Sorafenib versus DMSO in mouse C2C12 myotubes (rows 1–337 of 674)

Sorafenib is a multikinase inhibitor used in cancer therapy. It blocks RAF kinases and receptor tyrosine kinases such as VEGFR and PDGFR, and it has been linked to muscle wasting in patients. Differentiated C2C12 mouse myotubes were exposed either to sorafenib or to its DMSO vehicle, and whole-cell proteomes were compared by label-free mass spectrometry.

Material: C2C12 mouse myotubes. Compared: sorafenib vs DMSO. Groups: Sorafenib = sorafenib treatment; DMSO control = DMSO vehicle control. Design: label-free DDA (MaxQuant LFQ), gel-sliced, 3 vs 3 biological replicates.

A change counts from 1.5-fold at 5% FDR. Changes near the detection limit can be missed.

Of 3331 proteins tested, 284 were higher and 390 lower in “Sorafenib” than in “DMSO control”.

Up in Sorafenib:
Probable tRNA (uracil-O(2)-)-methyltransferase (Trmt44): 24×, 2/2 agree, q=0.001; Pigment epithelium-derived factor (Serpinf1): 16×, 3/3 agree, q=0.0003; Rho guanine nucleotide exchange factor 10 (Arhgef10): 7.4×, 3/3 agree, q=0.04; Homocysteine-responsive endoplasmic reticulum-resident ubiquitin-like domain member 1 protein (Herpud1): 5.3×, 3/3 agree, q=0.003; Secretory carrier-associated membrane protein 2 (Scamp2): 5.3×, 3/3 agree, q=0.002; Serine/arginine-rich splicing factor 4 (Srsf4): 5.3×, 3/3 agree, q=0.003; Transmembrane 9 superfamily member 3 (Tm9sf3): 5.1×, 3/3 agree, q=0.001; Biglycan (Bgn): 4.9×, 3/3 agree, q=0.0008; Metalloproteinase inhibitor 1 (Timp1): 4.4×, 3/3 agree, q=0.003; UDP-glucuronosyltransferase 1A6 (Ugt1a6): 4.4×, 3/3 agree, q=0.01; Integral membrane protein 2C (Itm2c): 4.1×, 3/3 agree, q=0.02; Sequestosome-1 (Sqstm1): 4×, 3/3 agree, q=0.001; Histone H3.3C (H3-5/H3-3a/H3c1): 3.8×, 3/3 agree, q=0.03; Latexin (Lxn): 3.8×, 2/2 agree, q=0.002; Histone H2A type 2-A (Hist2h2aa1/H2ac20/H2ac13/…): 3.6×, 3/3 agree, q=0.005.
Basigin (Bsg): 3.5×, 3/3 agree, q=0.002; Phosphopantothenoylcysteine decarboxylase (Ppcdc): 3.1×, 2/2 agree, q=0.005; Heme oxygenase 1 (Hmox1): 3.1×, 3/3 agree, q=0.004; Death domain-containing membrane protein NRADD (Nradd): 3×, 3/3 agree, q=0.003; Reticulophagy regulator 3 (Retreg3): 3×, 2/2 agree, q=0.03; DnaJ homolog subfamily B member 12 (Dnajb12): 3×, 2/2 agree, q=0.03; Neurexin-3 (Nrxn3): 2.9×, 3/3 agree, q=0.04; Histone H2B type 1-C/E/G (H2bc4/H2bc18/H2bc9/…): 2.9×, 3/3 agree, q=0.01; Myosin-3 (Myh3): 2.9×, 3/3 agree, q=0.001; Claudin domain-containing protein 1 (Cldnd1): 2.8×, 3/3 agree, q=0.02; Probable ATP-dependent RNA helicase DDX56 (Ddx56): 2.8×, 2/2 agree, q=0.03; Retinol dehydrogenase 5 (Rdh5): 2.8×, 3/3 agree, q=0.002; Ephrin type-A receptor 2 (Epha2): 2.8×, 3/3 agree, q=0.01; Aminopeptidase N (Anpep): 2.8×, 3/3 agree, q=0.02; Amyloid-beta precursor protein (App): 2.7×, 3/3 agree, q=0.02.
Glutathione S-transferase A4 (Gsta4): 2.7×, 3/3 agree, q=0.002; Epoxide hydrolase 1 (Ephx1): 2.7×, 3/3 agree, q=0.001; Splicing factor, proline- and glutamine-rich (Sfpq): 2.6×, 3/3 agree, q=0.002; Myosin light chain 6B (Myl6b): 2.6×, 3/3 agree, q=0.006; Mitochondrial import receptor subunit TOM40 homolog (Tomm40): 2.5×, 3/3 agree, q=0.01; Protein NDRG1 (Ndrg1): 2.5×, 3/3 agree, q=0.003; Inhibitor of nuclear factor kappa-B kinase-interacting protein (Ikbip): 2.5×, 3/3 agree, q=0.005; Branched-chain-amino-acid aminotransferase, cytosolic (Bcat1): 2.5×, 3/3 agree, q=0.02; Amino acid transporter heavy chain SLC3A2 (Slc3a2): 2.4×, 3/3 agree, q=0.003; Sterol O-acyltransferase 1 (Soat1): 2.4×, 3/3 agree, q=0.02; Isochorismatase domain-containing protein 1 (Isoc1): 2.4×, 3/3 agree, q=0.008; Protein DDI1 homolog 2 (Ddi2): 2.4×, 3/3 agree, q=0.01; Endoplasmic reticulum chaperone BiP (Hspa5): 2.4×, 3/3 agree, q=0.001; sn-1-specific diacylglycerol lipase ABHD11 (Abhd11): 2.3×, 3/3 agree, q=0.03; 4-trimethylaminobutyraldehyde dehydrogenase (Aldh9a1): 2.3×, 3/3 agree, q=0.003.
CDP-diacylglycerol--inositol 3-phosphatidyltransferase (Cdipt): 2.2×, 3/3 agree, q=0.01; Peroxisomal membrane protein PEX14 (Pex14): 2.2×, 3/3 agree, q=0.004; Nesprin-1 (Syne1): 2.2×, 3/3 agree, q=0.004; Prosaposin (Psap): 2.2×, 3/3 agree, q=0.01; Heat shock 70 kDa protein 12A (Hspa12a): 2.2×, 3/3 agree, q=0.02; Actin-related protein 2/3 complex subunit 5 (Arpc5): 2.2×, 3/3 agree, q=0.002; LIM and SH3 domain protein 1 (Lasp1): 2.2×, 3/3 agree, q=0.004; SPARC (Sparc): 2.2×, 3/3 agree, q=0.006; Anoctamin-10 (Ano10): 2.2×, 3/3 agree, q=0.006; Protein transport protein Sec61 subunit alpha isoform 1 (Sec61a1): 2.2×, 3/3 agree, q=0.006; Myosin-7 (Myh7): 2.2×, 3/3 agree, q=0.005; Protein RCC2 (Rcc2): 2.2×, 3/3 agree, q=0.004; Small ribosomal subunit protein eS24 (Rps24): 2.2×, 3/3 agree, q=0.003; PRA1 family protein 2 (Praf2): 2.1×, 3/3 agree, q=0.01; H/ACA ribonucleoprotein complex subunit 1 (Gar1): 2.1×, 3/3 agree, q=0.004.
Lysophospholipase D GDPD1 (Gdpd1): 2.1×, 3/3 agree, q=0.05; Pleckstrin homology-like domain family B member 2 (Phldb2): 2.1×, 3/3 agree, q=0.005; Solute carrier family 2, facilitated glucose transporter member 1 (Slc2a1): 2.1×, 3/3 agree, q=0.003; Myeloid-associated differentiation marker (Myadm): 2.1×, 3/3 agree, q=0.005; Large neutral amino acids transporter small subunit 1 (Slc7a5): 2.1×, 3/3 agree, q=0.01; Fragile X messenger ribonucleoprotein 1 (Fmr1): 2.1×, 3/3 agree, q=0.02; Protein odr-4 homolog (Odr4): 2.1×, 3/3 agree, q=0.03; DNA replication licensing factor MCM7 (Mcm7): 2.1×, 3/3 agree, q=0.02; RNA cytidine acetyltransferase (Nat10): 2.1×, 3/3 agree, q=0.006; LanC-like protein 2 (Lancl2): 2.1×, 3/3 agree, q=0.03; DNA replication licensing factor MCM3 (Mcm3): 2.1×, 3/3 agree, q=0.04; PAT complex subunit CCDC47 (Ccdc47): 2.1×, 3/3 agree, q=0.02; DNA replication licensing factor MCM2 (Mcm2): 2×, 3/3 agree, q=0.005; V-type proton ATPase 116 kDa subunit a 1 (Atp6v0a1): 2×, 3/3 agree, q=0.006; Probable ATP-dependent RNA helicase DDX47 (Ddx47): 2×, 3/3 agree, q=0.02.
ADP-dependent glucokinase (Adpgk): 2×, 3/3 agree, q=0.004; Peptidyl-prolyl cis-trans isomerase FKBP7 (Fkbp7): 2×, 3/3 agree, q=0.03; Fibulin-2 (Fbln2): 2×, 3/3 agree, q=0.02; Mammalian ependymin-related protein 1 (Epdr1): 2×, 3/3 agree, q=0.004; Insulin-like growth factor-binding protein 7 (Igfbp7): 2×, 3/3 agree, q=0.005; Ribosomal protein S6 kinase alpha-4 (Rps6ka4): 2×, 2/2 agree, q=0.03; Multidrug resistance-associated protein 1 (Abcc1): 2×, 3/3 agree, q=0.03; Transmembrane protein 43 (Tmem43): 2×, 3/3 agree, q=0.007; Caveolae-associated protein 2 (Cavin2): 2×, 3/3 agree, q=0.04; Phosphatidate phosphatase LPIN3 (Lpin3): 2×, 3/3 agree, q=0.02; Ras GTPase-activating-like protein IQGAP1 (Iqgap1): 2×, 3/3 agree, q=0.002; Echinoderm microtubule-associated protein-like 1 (Eml1): 2×, 3/3 agree, q=0.007; GDP-mannose 4,6 dehydratase (Gmds): 2×, 3/3 agree, q=0.02; Steroid receptor RNA activator 1 (Sra1): 1.9×, 2/2 agree, q=0.03; DNA replication licensing factor MCM6 (Mcm6): 1.9×, 3/3 agree, q=0.004.
Transmembrane channel-like protein 8 (Tmc8/Gabrg1/Gabrg2/…): 1.9×, 3/3 agree, q=0.03; Dihydroorotate dehydrogenase (quinone), mitochondrial (Dhodh): 1.9×, 3/3 agree, q=0.004; Filamin-B (Flnb): 1.9×, 3/3 agree, q=0.006; ER lumen protein-retaining receptor 1 (Kdelr1/Kdelr2): 1.9×, 3/3 agree, q=0.04; UDP-glucose 6-dehydrogenase (Ugdh): 1.9×, 3/3 agree, q=0.003; Aspartyl/asparaginyl beta-hydroxylase (Asph): 1.9×, 3/3 agree, q=0.03; Filamin-A (Flna): 1.9×, 3/3 agree, q=0.003; Transcription elongation factor A protein 1 (Tcea1): 1.9×, 3/3 agree, q=0.007; Phosphatidylinositol-3-phosphatase SAC1 (Sacm1l): 1.9×, 3/3 agree, q=0.008; Serine/arginine-rich splicing factor 9 (Srsf9): 1.9×, 3/3 agree, q=0.03; Extended synaptotagmin-2 (Esyt2): 1.9×, 3/3 agree, q=0.006; Phosphoserine phosphatase (Psph): 1.9×, 3/3 agree, q=0.002; Calcium-binding and coiled-coil domain-containing protein 1 (Calcoco1): 1.9×, 3/3 agree, q=0.01; Regulator of chromosome condensation (Rcc1): 1.9×, 3/3 agree, q=0.009; Spermidine synthase (Srm): 1.9×, 3/3 agree, q=0.007.
Stromal interaction molecule 1 (Stim1): 1.9×, 3/3 agree, q=0.03; Atlastin-3 (Atl3): 1.9×, 3/3 agree, q=0.009; DnaJ homolog subfamily C member 10 (Dnajc10): 1.9×, 3/3 agree, q=0.005; Golgi-associated plant pathogenesis-related protein 1 (Glipr2): 1.9×, 3/3 agree, q=0.02; Nucleolar protein 16 (Nop16): 1.9×, 2/2 agree, q=0.03; Delta(14)-sterol reductase LBR (Lbr): 1.9×, 3/3 agree, q=0.02; Endoplasmic reticulum membrane protein complex subunit 7 (Emc7): 1.9×, 3/3 agree, q=0.004; Osteoclast-stimulating factor 1 (Ostf1): 1.9×, 3/3 agree, q=0.05; Flotillin-1 (Flot1): 1.9×, 3/3 agree, q=0.03; Protein-lysine 6-oxidase (Lox): 1.9×, 3/3 agree, q=0.02; Signal peptide peptidase (Hm13): 1.8×, 3/3 agree, q=0.02; Protein transport protein Sec24A (Sec24a): 1.8×, 3/3 agree, q=0.04; Bifunctional 3'-phosphoadenosine 5'-phosphosulfate synthase 1 (Papss1): 1.8×, 3/3 agree, q=0.007; Signal transducer and activator of transcription 1 (Stat1): 1.8×, 3/3 agree, q=0.02; Adenylyl cyclase-associated protein 1 (Cap1): 1.8×, 3/3 agree, q=0.004.
Nuclear mitotic apparatus protein 1 (Numa1): 1.8×, 3/3 agree, q=0.05; Large ribosomal subunit protein uL2 (Rpl8): 1.8×, 3/3 agree, q=0.03; Phosphoribosylformylglycinamidine synthase (Pfas): 1.8×, 3/3 agree, q=0.004; Carbonyl reductase [NADPH] 3 (Cbr3): 1.8×, 3/3 agree, q=0.004; Protein Red (Ik): 1.8×, 3/3 agree, q=0.02; F-actin-uncapping protein LRRC16A (Carmil1): 1.8×, 3/3 agree, q=0.02; Aquaporin-5 (Aqp5): 1.8×, 3/3 agree, q=0.005; Ergosterol biosynthetic protein 28 homolog (Erg28): 1.8×, 3/3 agree, q=0.02; Glutathione S-transferase 3, mitochondrial (Mgst3): 1.8×, 3/3 agree, q=0.05; Insulin-like growth factor-binding protein 6 (Igfbp6): 1.8×, 3/3 agree, q=0.02; Testis-expressed protein 264 homolog (Tex264): 1.8×, 2/2 agree, q=0.05; NPC intracellular cholesterol transporter 1 (Npc1): 1.8×, 3/3 agree, q=0.004; Polypyrimidine tract-binding protein 1 (Ptbp1): 1.8×, 3/3 agree, q=0.004; Translocating chain-associated membrane protein 1 (Tram1): 1.8×, 3/3 agree, q=0.01; Protein IMPACT (Impact): 1.8×, 3/3 agree, q=0.02.
Caveolin-1 (Cav1): 1.8×, 3/3 agree, q=0.002; Band 4.1-like protein 3 (Epb41l3): 1.8×, 3/3 agree, q=0.01; Coiled-coil domain-containing protein 90B, mitochondrial (Ccdc90b): 1.8×, 3/3 agree, q=0.01; Transmembrane emp24 domain-containing protein 3 (Tmed3): 1.8×, 3/3 agree, q=0.007; Protein disulfide-isomerase TMX3 (Tmx3): 1.8×, 3/3 agree, q=0.004; Glutaredoxin-3 (Glrx3): 1.8×, 3/3 agree, q=0.01; DNA replication licensing factor MCM5 (Mcm5): 1.8×, 3/3 agree, q=0.02; Cytochrome P450 20A1 (Cyp20a1): 1.8×, 3/3 agree, q=0.006; Myosin-1 (Myh1): 1.8×, 3/3 agree, q=0.01; Annexin A5 (Anxa5): 1.8×, 3/3 agree, q=0.003; Lipoma-preferred partner homolog (Lpp): 1.8×, 3/3 agree, q=0.005.

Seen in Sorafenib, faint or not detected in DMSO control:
Zinc transporter 7 (Slc30a7): 3/3 replicates; Growth/differentiation factor 15 (Gdf15): 3/3 replicates; Pre-rRNA-processing protein TSR2 homolog (Tsr2): 3/3 replicates; RWD domain-containing protein 4 (Rwdd4): 3/3 replicates; Eukaryotic translation initiation factor 4E-binding protein 1 (Eif4ebp1): 3/3 replicates; Inositol 1,4,5-trisphosphate-gated calcium channel ITPR1 (Itpr1): 3/3 replicates; UDP-N-acetylglucosamine transferase subunit ALG14 (Alg14): 3/3 replicates; Phosphomannomutase 1 (Pmm1): 3/3 replicates; Discoidin domain-containing receptor 2 (Ddr2): 3/3 replicates; Broad substrate specificity ATP-binding cassette transporter ABCG2 (Abcg2): 3/3 replicates; Interferon-related developmental regulator 1 (Ifrd1): 3/3 replicates; Glutathione peroxidase 1 (Gpx1): 3/3 replicates.

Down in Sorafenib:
Kelch-like protein 30 (Klhl30): 53×, 2/2 agree, q=0.003; Xin actin-binding repeat-containing protein 1 (Xirp1): 18×, 3/3 agree, q=0.001; Cullin-associated NEDD8-dissociated protein 2 (Cand2): 16×, 3/3 agree, q=0.002; Myomesin-3 (Myom3): 15×, 3/3 agree, q=0.002; Ribosome-releasing factor 2, mitochondrial (Gfm2): 12×, 3/3 agree, q=0.001; Atypical kinase COQ8A, mitochondrial (Coq8a): 11×, 2/2 agree, q=0.002; Phosphoglucomutase-like protein 5 (Pgm5): 9.1×, 3/3 agree, q=0.002; Histone-lysine N-methyltransferase Smyd1 (Smyd1): 8.7×, 3/3 agree, q=0.001; Sulfite oxidase, mitochondrial (Suox): 8.5×, 3/3 agree, q=0.009; DEP domain-containing mTOR-interacting protein (Deptor): 8.4×, 2/2 agree, q=0.01; Pleckstrin homology domain-containing family G member 5 (Plekhg5): 8×, 3/3 agree, q=0.02.
Synaptopodin-2 (Synpo2): 7.5×, 3/3 agree, q=0.008; Phosphoglycerate mutase 2 (Pgam2): 6.5×, 2/2 agree, q=0.007; NADH dehydrogenase [ubiquinone] 1 alpha subcomplex subunit 9, mitochondrial (Ndufa9): 6×, 3/3 agree, q=0.006; Patatin-like phospholipase domain-containing protein 6 (Pnpla6): 5.9×, 3/3 agree, q=0.03; Unconventional myosin-X (Myo10): 5.8×, 3/3 agree, q=0.001; Heat shock protein beta-2 (Hspb2): 5.6×, 3/3 agree, q=0.003; Triple functional domain protein (Trio): 5.5×, 3/3 agree, q=0.004; Low-density lipoprotein receptor-related protein 4 (Lrp4): 5.3×, 3/3 agree, q=0.001; Nebulin-related-anchoring protein (Nrap): 5.2×, 3/3 agree, q=0.02; A disintegrin and metalloproteinase with thrombospondin motifs 4 (Adamts4): 5×, 3/3 agree, q=0.01; Synaptopodin 2-like protein (Synpo2l): 5×, 3/3 agree, q=0.001.
NADH dehydrogenase [ubiquinone] iron-sulfur protein 5 (Ndufs5): 4.8×, 3/3 agree, q=0.0008; Heat shock protein beta-7 (Hspb7): 4.7×, 3/3 agree, q=0.003; Uncharacterized protein C1orf198 homolog (Q8C3W1): 4.6×, 3/3 agree, q=0.002; Acetylcholine receptor subunit gamma (Chrng): 4.6×, 3/3 agree, q=0.005; Importin-8 (Ipo8): 4.4×, 3/3 agree, q=0.001; RNA-binding protein 38 (Rbm38): 4.4×, 3/3 agree, q=0.002; Collagen alpha-2(I) chain (Col1a2): 4.4×, 3/3 agree, q=0.002; NADH dehydrogenase [ubiquinone] 1 alpha subcomplex subunit 10, mitochondrial (Ndufa10): 4.4×, 3/3 agree, q=0.001; Glycogen phosphorylase, muscle form (Pygm): 4.3×, 3/3 agree, q=0.002; Thrombospondin-1 (Thbs1): 4.2×, 3/3 agree, q=0.001; Mitochondrial import inner membrane translocase subunit Tim10 B (Timm10b): 4×, 3/3 agree, q=0.01.
Hydroxymethylglutaryl-CoA synthase, cytoplasmic (Hmgcs1): 4×, 3/3 agree, q=0.002; FERM domain-containing protein 4A (Frmd4a): 3.9×, 3/3 agree, q=0.007; Large ribosomal subunit protein uL1m (Mrpl1): 3.9×, 3/3 agree, q=0.005; Procollagen-lysine,2-oxoglutarate 5-dioxygenase 2 (Plod2): 3.9×, 3/3 agree, q=0.004; Large ribosomal subunit protein uL14m (Mrpl14): 3.9×, 3/3 agree, q=0.002; Leiomodin-2 (Lmod2): 3.9×, 3/3 agree, q=0.002; Protein unc-45 homolog B (Unc45b): 3.8×, 3/3 agree, q=0.001; Troponin C, skeletal muscle (Tnnc2): 3.7×, 2/2 agree, q=0.04; Glycerol-3-phosphate dehydrogenase 1-like protein (Gpd1l): 3.7×, 3/3 agree, q=0.008; Kelch-like protein 41 (Klhl41): 3.7×, 3/3 agree, q=0.001; Myosin regulatory light chain 11 (Myl11): 3.5×, 3/3 agree, q=0.004.
Caveolin-3 (Cav3): 3.5×, 3/3 agree, q=0.001; Platelet-derived growth factor receptor beta (Pdgfrb): 3.4×, 2/2 agree, q=0.007; Adenylyl cyclase-associated protein 2 (Cap2): 3.4×, 3/3 agree, q=0.008; LIM domain-binding protein 3 (Ldb3): 3.4×, 3/3 agree, q=0.003; Fatty acid-binding protein, heart (Fabp3): 3.3×, 3/3 agree, q=0.01; Solute carrier family 25 member 32 (Slc25a32): 3.3×, 3/3 agree, q=0.03; Rho-related GTP-binding protein RhoB (Rhob): 3.3×, 3/3 agree, q=0.006; Kelch-like protein 40 (Klhl40): 3.3×, 3/3 agree, q=0.001; Creatine kinase M-type (Ckm): 3.3×, 3/3 agree, q=0.001; Cysteine and glycine-rich protein 3 (Csrp3): 3.3×, 3/3 agree, q=0.02; Fatty acid desaturase 3 (Fads3): 3.3×, 3/3 agree, q=0.003.
Carboxymethylenebutenolidase homolog (Cmbl): 3.2×, 2/2 agree, q=0.02; Inositol 1,4,5-trisphosphate receptor-interacting protein (Itprip): 3.2×, 2/2 agree, q=0.02; Sarcoplasmic/endoplasmic reticulum calcium ATPase 1 (Atp2a1): 3.2×, 3/3 agree, q=0.001; CCHC-type zinc finger nucleic acid binding protein (Cnbp): 3.2×, 2/2 agree, q=0.05; NADH dehydrogenase [ubiquinone] 1 alpha subcomplex subunit 12 (Ndufa12): 3.2×, 3/3 agree, q=0.002; Phosphatidate cytidylyltransferase, mitochondrial (Tamm41): 3.2×, 3/3 agree, q=0.02; 2-methoxy-6-polyprenyl-1,4-benzoquinol methylase, mitochondrial (Coq5): 3.2×, 3/3 agree, q=0.001; E3 ubiquitin-protein ligase listerin (Ltn1): 3.1×, 3/3 agree, q=0.04; ATP-binding cassette sub-family F member 3 (Abcf3): 3.1×, 3/3 agree, q=0.009; Aldehyde dehydrogenase family 3 member B1 (Aldh3b1): 3.1×, 3/3 agree, q=0.02; Cytochrome c oxidase assembly protein COX20, mitochondrial (Cox20): 3×, 3/3 agree, q=0.03.
Dynamin-like GTPase OPA1, mitochondrial (Opa1): 3×, 3/3 agree, q=0.004; RAC-beta serine/threonine-protein kinase (Akt2): 3×, 3/3 agree, q=0.003; Atypical kinase COQ8B, mitochondrial (Coq8b): 2.9×, 3/3 agree, q=0.03; Na(+)/H(+) exchange regulatory cofactor NHE-RF2 (Nherf2): 2.9×, 3/3 agree, q=0.008; ATP-dependent 6-phosphofructokinase, muscle type (Pfkm): 2.9×, 3/3 agree, q=0.002; BTB/POZ domain-containing protein KCTD5 (Kctd5): 2.9×, 3/3 agree, q=0.003; Troponin I, slow skeletal muscle (Tnni1): 2.9×, 3/3 agree, q=0.002; NADH dehydrogenase [ubiquinone] 1 alpha subcomplex subunit 8 (Ndufa8): 2.8×, 2/2 agree, q=0.006; F-box/WD repeat-containing protein 8 (Fbxw8): 2.8×, 2/2 agree, q=0.02; C->U-editing enzyme APOBEC-2 (Apobec2): 2.8×, 3/3 agree, q=0.002; Cullin-7 (Cul7): 2.8×, 3/3 agree, q=0.006.
Troponin T, slow skeletal muscle (Tnnt1): 2.8×, 3/3 agree, q=0.03; Protein VAC14 homolog (Vac14): 2.8×, 3/3 agree, q=0.02; AP-3 complex subunit sigma-2 (Ap3s2): 2.8×, 3/3 agree, q=0.005; Dual specificity phosphatase 28 (Dusp28): 2.7×, 3/3 agree, q=0.002; Large ribosomal subunit protein uL13m (Mrpl13): 2.7×, 3/3 agree, q=0.001; HCLS1-associated protein X-1 (Hax1): 2.7×, 3/3 agree, q=0.005; Alpha-crystallin B chain (Cryab): 2.7×, 3/3 agree, q=0.004; Protein mono-ADP-ribosyltransferase PARP3 (Parp3): 2.7×, 3/3 agree, q=0.009; Phosphatidylinositol 3,4,5-trisphosphate 5-phosphatase 2 (Inppl1): 2.7×, 3/3 agree, q=0.002; Protein cordon-bleu (Cobl): 2.7×, 3/3 agree, q=0.01; EH domain-binding protein 1-like protein 1 (Ehbp1l1): 2.7×, 3/3 agree, q=0.001.
Troponin C, slow skeletal and cardiac muscles (Tnnc1): 2.7×, 3/3 agree, q=0.001; Cyclin-dependent kinase 1 (Cdk1): 2.7×, 3/3 agree, q=0.03; Carnitine O-acetyltransferase (Crat): 2.6×, 3/3 agree, q=0.02; Adenylosuccinate synthetase isozyme 1 (Adss1): 2.6×, 3/3 agree, q=0.005; Elongator complex protein 3 (Elp3): 2.6×, 3/3 agree, q=0.004; Partitioning defective 3 homolog (Pard3): 2.6×, 2/2 agree, q=0.01; Beta-1-syntrophin (Sntb1): 2.6×, 3/3 agree, q=0.03; Small ribosomal subunit protein uS14m (Mrps14): 2.6×, 3/3 agree, q=0.002; NADH dehydrogenase [ubiquinone] 1 subunit C2 (Ndufc2): 2.6×, 3/3 agree, q=0.009; Large ribosomal subunit protein mL48 (Mrpl48): 2.6×, 3/3 agree, q=0.01; Small ribosomal subunit protein mS33 (Mrps33): 2.6×, 3/3 agree, q=0.03.
Adenosine 5'-monophosphoramidase HINT2 (Hint2): 2.6×, 3/3 agree, q=0.004; Adenylate kinase isoenzyme 1 (Ak1): 2.5×, 3/3 agree, q=0.001; NADH dehydrogenase [ubiquinone] 1 alpha subcomplex subunit 13 (Ndufa13): 2.5×, 3/3 agree, q=0.001; Matrix metalloproteinase-14 (Mmp14): 2.5×, 3/3 agree, q=0.01; Protein FAM241B (Fam241b): 2.5×, 2/2 agree, q=0.01; Ubiquitin carboxyl-terminal hydrolase 47 (Usp47): 2.5×, 3/3 agree, q=0.009; NADH-ubiquinone oxidoreductase 75 kDa subunit, mitochondrial (Ndufs1): 2.5×, 3/3 agree, q=0.002; NADH dehydrogenase [ubiquinone] iron-sulfur protein 2, mitochondrial (Ndufs2): 2.5×, 3/3 agree, q=0.004; Nascent polypeptide-associated complex subunit alpha, muscle-specific form (Naca): 2.5×, 3/3 agree, q=0.004; General transcription factor II-I (Gtf2i): 2.5×, 2/2 agree, q=0.006; Myosin-binding protein H (Mybph): 2.4×, 3/3 agree, q=0.003.
Glutaredoxin-2, mitochondrial (Glrx2): 2.4×, 2/2 agree, q=0.03; DnaJ homolog subfamily B member 6 (Dnajb6): 2.4×, 3/3 agree, q=0.03; Sarcoplasmic/endoplasmic reticulum calcium ATPase 2 (Atp2a2): 2.4×, 3/3 agree, q=0.002; Protein scribble homolog (Scrib): 2.4×, 3/3 agree, q=0.007; Beta-enolase (Eno3): 2.4×, 3/3 agree, q=0.05; Axin interactor, dorsalization-associated protein (Aida): 2.4×, 3/3 agree, q=0.03; ADP-ribosylation factor-binding protein GGA1 (Gga1): 2.4×, 3/3 agree, q=0.01; Dual specificity protein phosphatase 3 (Dusp3): 2.4×, 3/3 agree, q=0.002; Obscurin (Obscn): 2.4×, 3/3 agree, q=0.02; Exopolyphosphatase PRUNE1 (Prune1): 2.4×, 3/3 agree, q=0.002; Gigaxonin (Gan): 2.4×, 3/3 agree, q=0.004.
SPRY domain-containing SOCS box protein 2 (Spsb2): 2.4×, 2/2 agree, q=0.006; Eukaryotic initiation factor 4A-II (Eif4a2): 2.4×, 3/3 agree, q=0.005; NADH dehydrogenase [ubiquinone] iron-sulfur protein 8, mitochondrial (Ndufs8): 2.4×, 3/3 agree, q=0.002; Ribonuclease T2-B (Rnaset2b/Rnaset2a): 2.4×, 3/3 agree, q=0.009; Metalloproteinase inhibitor 3 (Timp3): 2.4×, 2/2 agree, q=0.01; Mitochondrial inner membrane protein Mpv17 (Mpv17): 2.4×, 3/3 agree, q=0.007; WD repeat-containing protein 44 (Wdr44): 2.4×, 3/3 agree, q=0.008; SEC14 domain and spectrin repeat-containing protein 1 (Sestd1): 2.3×, 2/2 agree, q=0.02; FAD-linked sulfhydryl oxidase ALR (Gfer): 2.3×, 3/3 agree, q=0.008; Troponin T, cardiac muscle (Tnnt2): 2.3×, 3/3 agree, q=0.01; Myc box-dependent-interacting protein 1 (Bin1): 2.3×, 3/3 agree, q=0.002.
Large ribosomal subunit protein uL18m (Mrpl18): 2.3×, 3/3 agree, q=0.002; Ubiquinone biosynthesis monooxygenase COQ6, mitochondrial (Coq6): 2.3×, 3/3 agree, q=0.004; Ubiquitin-like protein 3 (Ubl3): 2.3×, 2/2 agree, q=0.009; SH3 and PX domain-containing protein 2A (Sh3pxd2a): 2.3×, 2/2 agree, q=0.007; NADH dehydrogenase [ubiquinone] 1 alpha subcomplex subunit 6 (Ndufa6): 2.3×, 3/3 agree, q=0.03; NGFI-A-binding protein 2 (Nab2): 2.3×, 2/2 agree, q=0.04; Dysferlin (Dysf): 2.3×, 3/3 agree, q=0.03; Phosphoethanolamine/phosphocholine phosphatase (Phospho1): 2.2×, 3/3 agree, q=0.007; Large ribosomal subunit protein bL17m (Mrpl17): 2.2×, 3/3 agree, q=0.003; Mitogen-activated protein kinase 14 (Mapk14): 2.2×, 3/3 agree, q=0.009; Leucine-rich repeat-containing protein 58 (Lrrc58): 2.2×, 3/3 agree, q=0.005.
WW domain-binding protein 2 (Wbp2): 2.2×, 2/2 agree, q=0.007; E3 ubiquitin-protein ligase HECTD1 (Hectd1): 2.2×, 3/3 agree, q=0.01; Endonuclease G, mitochondrial (Endog): 2.2×, 3/3 agree, q=0.009; Tubulin alpha-4A chain (Tuba4a): 2.2×, 3/3 agree, q=0.01.

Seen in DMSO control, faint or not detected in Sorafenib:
Protein FAM136A (Fam136a): 3/3 replicates; Transmembrane emp24 domain-containing protein 4 (Tmed4): 3/3 replicates; DNA polymerase epsilon subunit 3 (Pole3): 3/3 replicates; Ribonuclease P protein subunit p20 (Pop7): 3/3 replicates; Large ribosomal subunit protein bL32m (Mrpl32): 3/3 replicates; Glutamyl-tRNA(Gln) amidotransferase subunit C, mitochondrial (Gatc): 3/3 replicates; Cytochrome c oxidase assembly protein COX16 homolog, mitochondrial (Cox16): 3/3 replicates; Calpain-3 (Capn3): 3/3 replicates; Ribonuclease P protein subunit p25-like protein (Rpp25l): 3/3 replicates; Large ribosomal subunit protein bL27m (Mrpl27): 3/3 replicates; Ephrin type-B receptor 3 (Ephb3/Ephb1): 3/3 replicates; Kielin/chordin-like protein (Kcp): 3/3 replicates; Interleukin-19 (Il19): 3/3 replicates; Phosphomevalonate kinase (Pmvk): 3/3 replicates; Heat shock protein beta-6 (Hspb6): 3/3 replicates; Mid1-interacting protein 1 (Mid1ip1): 3/3 replicates; Protein phosphatase 1 regulatory subunit 14C (Ppp1r14c): 3/3 replicates; Chloride intracellular channel protein 3 (Clic3): 3/3 replicates; UPF0488 protein C8orf33 homolog (Q3U6N9): 3/3 replicates; COX assembly mitochondrial protein 2 homolog (Cmc2): 3/3 replicates; Gem-associated protein 7 (Gemin7): 3/3 replicates; Kelch-like protein 31 (Klhl31): 3/3 replicates; Required for excision 1-B domain-containing protein (Rex1bd): 3/3 replicates; Cardiotrophin-1 (Ctf1): 3/3 replicates; Tubulin polyglutamylase complex subunit 1 (Tpgs1): 3/3 replicates; Ketimine reductase mu-crystallin (Crym): 3/3 replicates; Paired mesoderm homeobox protein 1 (Prrx1/Prrx2): 3/3 replicates.
SUZ RNA-binding domain-containing (Szrd1): 3/3 replicates; Squalene synthase (Fdft1): 3/3 replicates; Growth hormone-regulated TBC protein 1 (Grtp1): 3/3 replicates; ARF GTPase-activating protein GIT2 (Git2): 3/3 replicates; Biorientation of chromosomes in cell division protein 1 (Bod1): 3/3 replicates.

Many proteins of the sarcomere and of muscle differentiation fall with sorafenib, among them Xirp1, myomesin-3, Nrap, synaptopodin-2-like, Klhl30, Smyd1 and the fetal acetylcholine receptor gamma subunit, although embryonic myosin (Myh3) rises. Several complex I subunits (Ndufa9, Ndufs5, Ndufs2) also decrease. Stress-response proteins rise, including Herpud1, heme oxygenase 1, sequestosome-1 and Eif4ebp1, and GDF15 is detected only in treated cells, which fits activation of the integrated and ER stress responses; weaker myotube maturation could also shift the balance between myotubes and residual myoblasts in the culture.